**nuoG (NADH-quinone oxidoreductase subunit G) in Escherichia coli [P33602]**

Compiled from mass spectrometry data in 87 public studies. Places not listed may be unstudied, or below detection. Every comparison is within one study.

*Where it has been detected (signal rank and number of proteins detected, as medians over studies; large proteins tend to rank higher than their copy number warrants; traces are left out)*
• cultured cells (Escherichia coli with Piromyces finnis) [no. 55 of 1600 (1 study)]
• bdelloplasts (Escherichia coli with Bdellovibrio bacteriovorus) [no. 51 of 670 (1 study)]
• cultured cells (Escherichia coli with Escherichia virus T7) [no. 190 of 2700 (1 study)]
• cultured cells [no. 240 of 1600 (67 studies, middle half 170 to 340)]
• biofilm [no. 450 of 2100 (2 studies, 210 to 690)]
• cultured cells (Escherichia coli with Escherichia phage hildybeyeler) [no. 490 of 2400 (1 study)]
• cultured cells (Escherichia coli with Eggerthella lenta) [no. 380 of 1300 (1 study)]
• adhered cells [no. 380 of 1000 (1 study)]
• biofilm (Proteus mirabilis with Escherichia coli with Enterococcus faecalis) [no. 1700 of 5700 (1 study)]
• biofilm (Proteus mirabilis with Escherichia coli) [no. 1700 of 5300 (1 study)]
• SNU-C5 cells (Homo sapiens with Escherichia coli) [no. 5600 of 9100 (1 study)]

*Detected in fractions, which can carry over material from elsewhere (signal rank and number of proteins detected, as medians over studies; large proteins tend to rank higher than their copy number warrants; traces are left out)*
• cultured cells, membrane vesicles, gradient fraction 2 [no. 15 of 760 (1 study)]
• cultured cells, membrane vesicles, gradient fraction 3 [no. 28 of 1600 (1 study)]
• cultured cells, membrane vesicles, gradient fraction 4 [no. 39 of 2000 (1 study)]
• cultured cells, membrane vesicles, gradient fraction 5 [no. 49 of 2000 (1 study)]
• cultured cells, Tris/Triton X-100-soluble fraction [no. 41 of 820 (1 study)]
• cultured cells, membrane vesicles, gradient fraction 6 [no. 66 of 2000 (1 study)]
• cultured cells, membrane vesicles, gradient fraction 11 [no. 66 of 1900 (1 study)]
• cultured cells, membrane vesicles, gradient fraction 7 [no. 92 of 2000 (1 study)]
• cultured cells, membranes [no. 100 of 1600 (2 studies, 52 to 160)]
• cultured cells, outer membrane [no. 55 of 400 (1 study)]
• cultured cells, OOPS interphase [no. 99 of 1100 (1 study)]
• cultured cells, inclusion bodies [no. 130 of 1100 (1 study)]
• cultured cells, membrane vesicles, gradient fraction 8 [no. 180 of 2000 (1 study)]
• cultured cells, insoluble fraction [no. 160 of 1500 (4 studies, 93 to 360)]
• colony biofilm, outer membrane and extracellular matrix [no. 130 of 610 (1 study)]
• cultured cells, Tris-soluble fraction [no. 200 of 830 (1 study)]
• cultured cells, 30S ribosomal particles [no. 260 of 1000 (1 study)]
• cultured cells, 40S particles [no. 260 of 1000 (1 study)]
• cultured cells, 20S particles [no. 330 of 1100 (1 study)]
• cultured cells, soluble high molecular weight fraction [no. 410 of 1800 (1 study)]
• cultured cells, protein aggregates [no. 540 of 2400 (1 study)]
• cultured cells, soluble fraction [no. 520 of 2100 (1 study)]

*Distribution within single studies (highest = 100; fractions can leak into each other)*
• fractions of cultured cells: membrane vesicles, gradient fraction 2 100, membrane vesicles, gradient fraction 3 85, membrane vesicles, gradient fraction 4 73, membrane vesicles, gradient fraction 5 54, down to membrane vesicles 22
• fractions of cultured cells: Tris/Triton X-100-soluble fraction 100, Tris-soluble fraction 10, Tris/SDS-soluble fraction 6

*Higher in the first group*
• exponential phase vs lag phase, in Escherichia coli K-12 DH5α cells grown in M9LB medium: 1.9× (n=3)
• exponential phase vs lag phase, in OOPS interphase (protein-RNA adducts) from UV-cross-linked Escherichia coli K-12 DH5α cells grown in M9LB medium: 1.5× (n=3)
• 5x rnpA49 amplification vs rnpA49 parent, both at 30 C, in Escherichia coli K-12 MG1655 cultures: 1.4× (n=2)
• tusA deletion vs wild type, in Escherichia coli BW25113 cells grown anaerobically in LB with nitrate: 2× (n=3)
• mnmA deletion vs wild type, in Escherichia coli BW25113 cells grown anaerobically in LB with nitrate: 1.6× (n=3)
• 0.95 mM glyphosate added at 4 h (acute) vs vehicle control, in Escherichia coli K-12 MG1655 cultures in minimal medium: 3.6× (n=3)
• K4M-derived strains (cnFDH) vs K4e parent (psFDH), during mevalonate production, in formatotrophic engineered Escherichia coli strains carrying a mevalonate pathway plasmid, grown on formate and glucose: 1.6× (n=4)
• evolved K4Me1 vs K4e parental strain, during mevalonate production, in engineered formatotrophic Escherichia coli K4 strains carrying the mevalonate pathway plasmid: 1.6× (n=4)
• evolved K4Me2 vs K4e parental strain, during mevalonate production, in engineered formatotrophic Escherichia coli K4 strains carrying the mevalonate pathway plasmid: 1.8× (n=4)
• glucose plus casamino acids vs glucose only, argR deletion, in Escherichia coli BW25113 cells grown in M9 minimal medium: 1.6× (n=3)
• glucose plus casamino acids vs glucose only, strain LY177, in Escherichia coli cells grown in M9 minimal medium: 2× (n=3)
• EPEC-1 TirAA infection (2 h) vs uninfected, in human SNU-C5 colorectal cancer cells: 18× (n=2)

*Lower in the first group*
• norvaline added vs no addition, editing-deficient IleRS with clpB deletion, in Escherichia coli K-12 cells: 1.5× (n=4)
• nanopillar surface NW-850-5 vs smooth titanium control surface, in Escherichia coli K12 cells recovered from titanium discs after 24 h: 1.6× (n=3)
• fur deletion vs wild type, anaerobic growth, in uropathogenic Escherichia coli CFT073 cells grown in MOPS glucose minimal medium: 3.5× (n=3)
• fur deletion vs wild type, anaerobic growth, in Escherichia coli K-12 MG1655 cells grown in MOPS glucose minimal medium: 4.7× (n=3)
• fur deletion vs wild type, aerobic growth, in Escherichia coli K-12 MG1655 cells grown in MOPS glucose minimal medium: 4.9× (n=3)
• 90 min outgrowth vs stationary phase (0 min), in Escherichia coli K-12 cells growing in LB: 1.6× (n=2)
• early stationary phase vs exponential phase, in Escherichia coli K-12 DH5α cells grown in M9LB medium: 2× (n=3)
• early stationary phase vs exponential phase, in OOPS interphase (protein-RNA adducts) from UV-cross-linked Escherichia coli K-12 DH5α cells grown in M9LB medium: 1.6× (n=3)
• hfq deletion vs wild type, in Escherichia coli K-12 MG1655 cells grown in Gutnick minimal medium and nitrogen-starved for 24 h: 1.6× (n=3)
• 2,2'-dipyridyl (iron chelation) vs no chelator, in tusA deletion, in Escherichia coli BW25113 cells grown anaerobically in LB with nitrate: 4.6× (n=3)
• strain LY177 vs strain BW25113, both in glucose, in Escherichia coli cells grown in M9 minimal medium: 2.2× (n=3)

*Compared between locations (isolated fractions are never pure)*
• Tris/Triton X-100-soluble fraction vs Tris-soluble fraction, in Escherichia coli K-12 MG1655 cells grown in LB to early stationary phase: 14× higher (n=3)